Title: Transcriptional coactivator YAP1 (YAP1), Homo sapiens (entries 1 to 240 of 721)

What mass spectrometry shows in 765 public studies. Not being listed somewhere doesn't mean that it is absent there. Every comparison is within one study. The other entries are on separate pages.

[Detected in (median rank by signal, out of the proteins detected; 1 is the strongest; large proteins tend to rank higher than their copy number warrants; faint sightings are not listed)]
• iPSC-derived neural stem cells (Homo sapiens with Zika virus) [rank 200 of 1500 (1 study)]
• BeWo b30 cells [rank 410 of 4000 (1 study)]
• MFM223 and MDA-MB-231 cells [rank 590 of 6900 (1 study)]
• iPSC-derived neural stem cells [rank 280 of 1500 (1 study)]
• LM3 cells [rank 570 of 5300 (1 study)]
• hESC-derived organoids [rank 680 of 7200 (1 study)]
• pancreatic cancer cell lines [rank 480 of 3500 (1 study)]
• iPSC-derived neural stem cells (Homo sapiens with Dengue virus) [rank 320 of 1500 (1 study)]
• KURAMOCHI cells [rank 620 of 5100 (1 study)]
• UM-UC-3 cells [rank 660 of 5200 (1 study)]
• trophoblast stem cells [rank 740 of 5200 (2 studies, 560 to 930)]
• bronchial epithelial cells (Homo sapiens with Severe acute respiratory syndrome-related coronavirus) [rank 780 of 5400 (1 study)]
• HMC3 cells [rank 950 of 8100 (2 studies, 900 to 1000)]
• A1847 cells [rank 720 of 4400 (1 study)]
• LX-2 cells [rank 930 of 7300 (2 studies, 440 to 1400)]
• bronchial epithelial cells (Homo sapiens with Severe acute respiratory syndrome coronavirus 2) [rank 810 of 5400 (1 study)]
• HFFF2 cells [rank 920 of 6700 (1 study)]
• Patu-T cells [rank 590 of 2800 (1 study)]
• MRC-5 cells (Homo sapiens with Simian adenovirus Y25 with Severe acute respiratory syndrome coronavirus 2) [rank 870 of 5900 (1 study)]
• BEAS-2B cells [rank 810 of 5100 (2 studies, 670 to 960)]
• SK-OV-3 cells [rank 620 of 2800 (4 studies, 190 to 1300)]
• ACH-3P cells [rank 600 of 2600 (1 study)]
• HCA2 fibroblasts [rank 540 of 2000 (1 study)]
• BJ-5ta cells [rank 990 of 6400 (1 study)]
• stem cell-derived islets [rank 870 of 4700 (1 study)]
• WPMY-1 cells [rank 720 of 3100 (1 study)]
• synovial fibroblasts [rank 840 of 4100 (2 studies, 250 to 1400)]
• JHOC-5 cells [rank 1100 of 6900 (2 studies, 930 to 1300)]
• HGEK-16 gingival keratinocytes (Homo sapiens with Aggregatibacter aphrophilus with Aggregatibacter actinomycetemcomitans) [rank 770 of 3300 (1 study)]
• HGEK-16 gingival keratinocytes [rank 760 of 3100 (1 study)]
• H226 cells [rank 770 of 3100 (1 study)]
• OVSAHO cells [rank 980 of 5000 (1 study)]
• MD55A3 cells [rank 1200 of 7700 (1 study)]
• urothelial cells [rank 1200 of 7500 (1 study)]
• urothelial cells (Homo sapiens with BK polyomavirus) [rank 1200 of 7500 (1 study)]
• PANC-1 and stellate cell co-culture [rank 690 of 2200 (1 study)]
• IGROV1 cells [rank 1100 of 5200 (1 study)]
• iPSC-derived retinal pigment epithelium [rank 1300 of 7600 (1 study)]
• EGI-1 cells [rank 1100 of 5800 (1 study)]
• HBEC3-KT cells [rank 1000 of 4600 (1 study)]
• HGEK-16 gingival keratinocytes (Homo sapiens with Aggregatibacter aphrophilus) [rank 860 of 3300 (1 study)]
• carotid artery [rank 700 of 2200 (1 study)]
• melanoma tumor [rank 800 of 2700 (1 study)]
• HFFF-TERT fibroblasts (Homo sapiens with Vaccinia virus) [rank 1300 of 6900 (2 studies, 980 to 1600)]
• cultured breast cell line [rank 1300 of 6900 (1 study)]
• trophectoderm stem cells [rank 850 of 3000 (1 study)]
• HFFF-TERT fibroblasts [rank 1300 of 6900 (2 studies, 960 to 1700)]
• fibroblasts (Homo sapiens with Murine respirovirus) [rank 1400 of 7300 (1 study)]
• intestine [rank 740 of 2200 (1 study)]
• BT40 cells [rank 1100 of 4600 (1 study)]
• ABC-1 cells [rank 930 of 3300 (1 study)]
• femoral artery [rank 970 of 3600 (1 study)]
• SUIT-2.028 cells [rank 680 of 1700 (1 study)]
• bronchial epithelial cells [rank 980 of 3600 (2 studies, 740 to 1200)]
• HFF-1 cells [rank 1200 of 5400 (3 studies, 1000 to 1900)]
• pancreatic stellate cells [rank 520 of 1000 (1 study)]
• HMEC-1 cells [rank 940 of 3300 (1 study)]
• MRC-5 cells [rank 1100 of 4700 (2 studies, 880 to 1400)]
• olfactory neuroepithelial cells [rank 890 of 2900 (1 study)]
• PANC-1 cells [rank 1300 of 5900 (7 studies, 680 to 3200)]
• NCI-H1975 cells [rank 1500 of 7900 (1 study)]
• ovarian tumor [rank 1400 of 7300 (3 studies, 1400 to 1900)]
• CaOV3 cells [rank 1200 of 5000 (1 study)]
• BLM cells [rank 1500 of 7700 (1 study)]
• dental pulp stem cells [rank 1100 of 4400 (1 study)]
• HUVEC-CS cells [rank 1300 of 5900 (1 study)]
• PNT1A cells [rank 1200 of 5300 (1 study)]
• ES-2 cells [rank 1200 of 4800 (1 study)]
• cultured adipocytes [rank 1300 of 6000 (1 study)]
• kidney organoids [rank 1100 of 3800 (2 studies, 920 to 1200)]
• HGEK-16 gingival keratinocytes (Homo sapiens with Aggregatibacter actinomycetemcomitans) [rank 1000 of 3300 (1 study)]
• endothelial colony forming cells [rank 1600 of 8300 (1 study)]
• bone marrow mesenchymal stromal cells [rank 1200 of 4800 (2 studies, 1200 to 1300)]
• soleus muscle [rank 1400 of 5800 (1 study)]
• brainstem organoids [rank 1000 of 3000 (1 study)]
• coronary artery smooth muscle cells [rank 1100 of 3600 (2 studies)]
• skin fibroblasts [rank 1100 of 3900 (8 studies, middle half 990 to 1500)]
• H9 embryonic stem cells [rank 1200 of 4600 (1 study)]
• jejunal enteroids [rank 1500 of 6700 (1 study)]
• SK-HEP-1 cells [rank 1100 of 3600 (1 study)]
• HFF-1 cells (Homo sapiens with Human betaherpesvirus 5) [rank 1300 of 5100 (1 study)]
• dermal microvascular endothelial cells [rank 1500 of 6700 (2 studies, 1500 to 1600)]
• tumor [rank 1500 of 6200 (1 study)]
• luminal progenitor cells [rank 1400 of 5800 (1 study)]
• HFFF2 cells (Homo sapiens with Human betaherpesvirus 5) [rank 1600 of 6800 (1 study)]
• iPSC-derived cardiomyocyte differentiation culture [rank 1300 of 4400 (1 study)]
• lentoid bodies [rank 1800 of 8700 (1 study)]
• SW620 cells [rank 1600 of 6500 (5 studies, 1400 to 3000)]
• visceral adipose tissue [rank 770 of 1600 (1 study)]
• H1299 cells [rank 1700 of 7500 (2 studies)]
• tear fluid [rank 1100 of 3100 (3 studies, 790 to 2200)]
• LS1034 cells [rank 1700 of 7900 (1 study)]
• NT2 cells [rank 1500 of 6100 (2 studies, 280 to 2800)]
• skin tumor [rank 1600 of 6500 (1 study)]
• EBC-1 cells [rank 1400 of 5000 (2 studies, 1300 to 1500)]
• infrarenal aorta [rank 970 of 2300 (1 study)]
• pancreatic tumor [rank 1700 of 7600 (3 studies, 1700 to 4400)]
• dermal fibroblasts [rank 1400 of 5000 (9 studies, middle half 1200 to 1500)]
• spleen [rank 1100 of 3200 (1 study)]
• SW480 and SW620 cells [rank 1200 of 3700 (1 study)]
• iPSC-derived midbrain progenitor cells [rank 1700 of 6700 (1 study)]
• cancer cell lines [rank 1700 of 6900 (2 studies, 1600 to 1800)]
• Caco-2 cells [rank 1400 of 4900 (6 studies, 1200 to 1900)]
• testicular peritubular cells [rank 700 of 1200 (1 study)]
• SQ20B cells [rank 1200 of 3200 (1 study)]
• neural stem cell spheroids [rank 1100 of 2600 (1 study)]
• iPSC-derived podocytes [rank 1200 of 3400 (1 study)]
• kidney [rank 1100 of 3000 (3 studies, 610 to 2500)]
• aortic valve [rank 1300 of 3800 (1 study)]
• NCI-H23 cells [rank 1600 of 6100 (2 studies, 1100 to 2200)]
• BT-549 cells [rank 1800 of 7000 (3 studies, 1500 to 3200)]
• tumor pericytes [rank 1600 of 5600 (1 study)]
• AC16 cells [rank 1700 of 6500 (2 studies, 1500 to 1900)]
• low-grade serous ovarian carcinoma cell lines [rank 1600 of 5500 (1 study)]
• K029A cells [rank 1700 of 6300 (1 study)]
• aortic smooth muscle cells [rank 1600 of 5300 (1 study)]
• RPTEC/TERT1 cells [rank 1200 of 3300 (2 studies, 970 to 1500)]
• ovarian clear cell carcinoma cells [rank 1700 of 6100 (1 study)]
• ovary [rank 1300 of 3600 (2 studies, 1100 to 1500)]
• gingival fibroblasts (Homo sapiens with Human alphaherpesvirus 1) [rank 1600 of 5200 (1 study)]
• hCMEC/D3 cells [rank 1600 of 5500 (2 studies, 530 to 2700)]
• SNU-C5 cells (Homo sapiens with Escherichia coli) [rank 2100 of 9100 (1 study)]
• SNU-387 cells [rank 1700 of 6300 (2 studies, 1400 to 2100)]
• subcutaneous adipose tissue [rank 1400 of 3900 (3 studies, 760 to 1900)]
• SNU-C5 cells [rank 2000 of 8000 (1 study)]
• renal proximal tubular epithelial cells [rank 1900 of 7500 (1 study)]
• myoblasts (Homo sapiens with Zika virus) [rank 1300 of 3300 (1 study)]
• HK-2 cells [rank 1500 of 4600 (2 studies, 540 to 2500)]
• H292 cells [rank 910 of 1700 (1 study)]
• keratinocytes [rank 1400 of 4100 (4 studies, 980 to 1900)]
• hepatic progenitor cells [rank 1300 of 3400 (1 study)]
• NT2-D1 cells [rank 1600 of 4800 (1 study)]
• prostate cancer cells [rank 1900 of 7100 (3 studies, 620 to 1900)]
• H441 cells [rank 2000 of 7600 (3 studies, 1200 to 5200)]
• HPNE cells [rank 1600 of 4900 (1 study)]
• stem cell-derived cerebral organoids [rank 1700 of 5600 (1 study)]
• MDA-MB-468 cells [rank 1700 of 5600 (5 studies, 1100 to 2400)]
• prostate cancer organoids [rank 1900 of 7100 (1 study)]
• renal proximal tubular epithelial cells (Homo sapiens with BK polyomavirus) [rank 2000 of 7500 (1 study)]
• Caco-2 cells (Homo sapiens with Severe acute respiratory syndrome coronavirus 2) [rank 1600 of 5100 (4 studies, 1600 to 1800)]
• iPSC-derived cardiomyocytes [rank 1600 of 4600 (6 studies, 900 to 1800)]
• HCT-15 cells [rank 1800 of 5900 (2 studies, 800 to 2700)]
• DKFZ-BT40 cells [rank 1700 of 5600 (1 study)]
• oral squamous cell carcinoma tissue [rank 960 of 1700 (1 study)]
• NCI-H1650 cells [rank 1400 of 3300 (1 study)]
• esophagus [rank 1800 of 5800 (3 studies, 1100 to 3500)]
• QBI-293 cells [rank 2000 of 7000 (1 study)]
• Capan-2 cells [rank 1200 of 2400 (3 studies, 1100 to 1400)]
• N/TERT keratinocytes [rank 1600 of 4700 (1 study)]
• SK-MEL-147 cells [rank 2100 of 8000 (1 study)]
• LS180 cells [rank 2500 of 11000 (1 study)]
• OVCAR-8 cells [rank 1800 of 6000 (3 studies, 760 to 1900)]
• 1321N1 cells [rank 2500 of 11000 (1 study)]
• skeletal muscle fibers [rank 1400 of 3200 (1 study)]
• HaCaT cells [rank 1700 of 4900 (6 studies, 930 to 2500)]
• SW480 cells [rank 2000 of 6700 (8 studies, middle half 1600 to 2200)]
• epidermis of skin equivalent [rank 1500 of 3700 (1 study)]
• hepatocyte-like cells [rank 1400 of 3300 (1 study)]
• DLD-1 cells [rank 1600 of 4200 (8 studies, middle half 1300 to 1800)]
• mesenchymal stem cells [rank 1900 of 6300 (3 studies, 1300 to 2300)]
• D283 Med cells [rank 2400 of 9600 (1 study)]
• granulosa cells [rank 1600 of 4600 (3 studies, 1400 to 2400)]
• U251 cells [rank 1800 of 5400 (3 studies, 1500 to 3100)]
• colon submucosa/wall [rank 1300 of 3000 (1 study)]
• skin organoid epidermis [rank 2000 of 7100 (1 study)]
• MCF10A cells [rank 1600 of 4500 (10 studies, middle half 1600 to 2100)]
• SCC13 cells [rank 1600 of 4400 (1 study)]
• myoblasts [rank 1300 of 2700 (2 studies, 1200 to 1300)]
• HPDE cells [rank 1200 of 2500 (1 study)]
• MDA-MB-231 cells [rank 1700 of 4600 (34 studies, middle half 1300 to 1900)]
• iPSC-derived myoblasts [rank 1900 of 5700 (1 study)]
• NCI-H2030 cells [rank 1800 of 5600 (2 studies, 1600 to 2000)]
• fibroblasts [rank 2000 of 6800 (5 studies, 1300 to 2500)]
• Ewing sarcoma cells [rank 2100 of 7300 (1 study)]
• neural progenitor cells [rank 2000 of 6500 (4 studies, 710 to 3300)]
• NIH:OVCAR-3 cells [rank 1700 of 4900 (1 study)]
• cartilage chondrocytes [rank 1400 of 3100 (1 study)]
• SK-N-SH cells (Homo sapiens with Severe acute respiratory syndrome coronavirus 2) [rank 1700 of 4600 (1 study)]
• SUIT-2 cells [rank 1200 of 2300 (2 studies)]
• cardiac organoids [rank 1800 of 5200 (2 studies, 1700 to 1900)]
• mesangial cells [rank 2100 of 6800 (1 study)]
• induced pluripotent stem cells [rank 2100 of 7300 (17 studies, middle half 1700 to 2800)]
• RPE1 cells [rank 1400 of 3000 (3 studies, 1000 to 2100)]
• HFFF-TERT fibroblasts (Homo sapiens with Human betaherpesvirus 5) [rank 2100 of 7000 (2 studies, 1600 to 2600)]
• lung [rank 1800 of 5300 (6 studies, 1500 to 3400)]
• MO3.13 cells [rank 1400 of 3100 (1 study)]
• glomerulus [rank 1400 of 2900 (2 studies, 840 to 1900)]
• articular chondrocytes [rank 2200 of 7200 (1 study)]
• germinal vesicle oocytes [rank 2000 of 6000 (1 study)]
• urinary bladder [rank 1700 of 4600 (1 study)]
• AC16 cells (Homo sapiens with Severe acute respiratory syndrome coronavirus 2) [rank 1700 of 4400 (1 study)]
• gastric cancer cell lines [rank 2200 of 7500 (1 study)]
• hTERT RPE-1 cells [rank 2200 of 7100 (3 studies, 1400 to 2300)]
• SW1990 cells [rank 2200 of 7000 (1 study)]
• right atrium [rank 1900 of 5200 (2 studies, 1500 to 2300)]
• embryonic stem cells [rank 2200 of 7100 (6 studies, 730 to 3300)]
• alveolar type 2 epithelial cells [rank 1300 of 2600 (1 study)]
• Hs 766T cells [rank 1300 of 2400 (2 studies, 1200 to 1400)]
• HFF-1 cells (Homo sapiens with Monkeypox virus) [rank 1400 of 3000 (1 study)]
• HPAF-II cells [rank 1400 of 2700 (3 studies, 1300 to 1400)]
• Huh7 cells [rank 2300 of 7400 (9 studies, middle half 2000 to 3400)]
• SK-MEL-28 cells [rank 2700 of 11000 (1 study)]
• SCC61 cells [rank 1500 of 3300 (1 study)]
• PC-3 cells [rank 2100 of 6400 (9 studies, middle half 1300 to 2300)]
• placental villi (Homo sapiens with Zika virus) [rank 1500 of 3200 (1 study)]
• OVCAR-3 cells [rank 2300 of 7300 (3 studies, 840 to 3200)]
• colorectal tumor [rank 2200 of 7000 (2 studies, 2000 to 2500)]
• T47D cells [rank 2000 of 5600 (5 studies, 1100 to 2400)]
• placental villi [rank 1500 of 3200 (1 study)]
• SUM159PT cells [rank 2000 of 5600 (5 studies, 480 to 3100)]
• HK-2 cells (Homo sapiens with Severe acute respiratory syndrome coronavirus 2) [rank 1800 of 4300 (1 study)]
• A431 cells [rank 2400 of 8000 (2 studies, 2200 to 2600)]
• enteroids [rank 2100 of 6300 (1 study)]
• meibomian gland carcinoma cells [rank 1700 of 3800 (1 study)]
• SW48 cells [rank 1600 of 3400 (1 study)]
• UPMM3 cells [rank 1500 of 3200 (1 study)]
• synovial membrane [rank 2300 of 7000 (1 study)]
• choroid plexus organoids [rank 2200 of 6300 (1 study)]
• thyroid gland [rank 1800 of 4100 (2 studies, 1400 to 2100)]
• Ishikawa cells [rank 1700 of 3900 (1 study)]
• KGN cells [rank 1700 of 4100 (3 studies, 1400 to 2700)]
• CFPAC-1 cells [rank 1300 of 2200 (2 studies, 1200 to 1300)]
• retinal pigment epithelium [rank 2300 of 7100 (1 study)]
• fibroblasts (Homo sapiens with human cytomegalovirus) [rank 2200 of 6600 (1 study)]
• skin [rank 1700 of 3700 (5 studies, 1600 to 2900)]
• iPS cells [rank 1600 of 3400 (5 studies, 670 to 2200)]
• cancer-associated fibroblasts [rank 2300 of 6700 (2 studies, 940 to 3600)]
• AsPC-1 cells [rank 1700 of 4000 (3 studies, 1300 to 1800)]
• thoracic aorta [rank 2300 of 6800 (1 study)]
• DAOY cells [rank 2100 of 5900 (2 studies, 1300 to 3000)]
• OKF6/TERT1 cells [rank 1800 of 4100 (1 study)]
• RCC4 cells [rank 2200 of 6300 (1 study)]
• cytotrophoblast progenitor cells [rank 1500 of 2900 (1 study)]
• Calu-3 cells (Homo sapiens with Severe acute respiratory syndrome coronavirus 2) [rank 2400 of 7400 (3 studies, 2200 to 2600)]
• Calu-3 cells [rank 2400 of 7400 (2 studies, 2100 to 2700)]
• OV81.2 cells [rank 2400 of 7200 (1 study)]
• Caki-1 cells [rank 1600 of 3400 (1 study)]
• SK-BR-3 cells [rank 2100 of 5700 (2 studies, 1300 to 2900)]
• A2780 cells [rank 2400 of 7300 (3 studies, 1200 to 2700)]
• pericytes (Homo sapiens with Severe acute respiratory syndrome coronavirus 2) [rank 2300 of 6500 (1 study)]